== Sus scrofa Cytochrome P450 2C42 (CYP2C42) ==

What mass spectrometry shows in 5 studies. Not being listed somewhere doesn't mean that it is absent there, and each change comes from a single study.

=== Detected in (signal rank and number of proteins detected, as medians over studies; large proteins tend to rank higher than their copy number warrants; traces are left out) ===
- kidney: rank 540 of 3300 (1 study)
- liver: rank 1200 of 5600 (1 study)
- endometrium: rank 1800 of 5100 (1 study)

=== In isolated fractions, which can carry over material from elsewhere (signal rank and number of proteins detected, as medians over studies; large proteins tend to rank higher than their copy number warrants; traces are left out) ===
- liver, microsomes: rank 30 of 240 (1 study)
- liver, microsomes: rank 310 of 1600 (1 study)